# Drosophila melanogaster Arginine methyltransferase 3, isoform A (Art3) [Q9VFB3]

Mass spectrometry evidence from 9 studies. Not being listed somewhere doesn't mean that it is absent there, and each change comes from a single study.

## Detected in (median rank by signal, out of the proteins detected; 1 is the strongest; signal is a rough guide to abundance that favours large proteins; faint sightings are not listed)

embryo	no. 660 of 1600 (1 study)
S2R+ cells	no. 2200 of 4200 (1 study)
testis	no. 3000 of 5700 (1 study)
whole body	no. 3000 of 4900 (2 studies, 1800 to 4100)

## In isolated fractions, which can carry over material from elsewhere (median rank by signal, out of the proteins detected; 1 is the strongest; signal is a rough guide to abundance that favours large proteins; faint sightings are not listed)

L2-4 cells, cytoplasm	no. 890 of 3300 (1 study)

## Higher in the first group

dissected guts of adult female Drosophila melanogaster | P. entomophila infection (16 h) vs uninfected | 1.5-fold (n=5)

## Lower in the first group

fat body of third instar Drosophila melanogaster larvae | POLγ exonuclease-deficient mtDNA mutator vs tamas wild-type control | 1.8-fold (n=4)
whole third instar Drosophila melanogaster larvae | POLγ exonuclease-deficient mtDNA mutator vs tamas wild-type control | 1.5-fold (n=4)

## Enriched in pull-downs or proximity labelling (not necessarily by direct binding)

anti-GFP pull-downs from Drosophila S2 cells vs anti-GFP pull-downs from Drosophila S2 cells expressing GFP | detour:GFP pull-down vs GFP alone | quantified only in detour:GFP (n=3)